== uxuR – Uxu operon transcriptional regulator in Escherichia coli [P39161] ==

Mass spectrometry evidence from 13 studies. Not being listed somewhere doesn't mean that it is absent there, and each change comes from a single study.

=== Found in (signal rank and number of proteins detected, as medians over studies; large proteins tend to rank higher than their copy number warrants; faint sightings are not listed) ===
  cultured cells (Escherichia coli with Escherichia virus T7); #1400 of 2700 (1 study)
  cultured cells; #1400 of 2500 (9 studies, middle half 1200 to 1600)
  biofilm; #1600 of 2500 (1 study)

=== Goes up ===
  Escherichia coli W3110 Δrha cells carrying a rhamnose-inducible expression vector, grown in LB | periplasmic hGH production (Hbp signal peptide) vs empty vector | quantified only in Hbp-hGH (n=3)

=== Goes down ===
  Escherichia coli K-12 MG1655 cells grown in Gutnick minimal medium and nitrogen-starved for 24 h | hfq deletion vs wild type | 1.3x (n=3)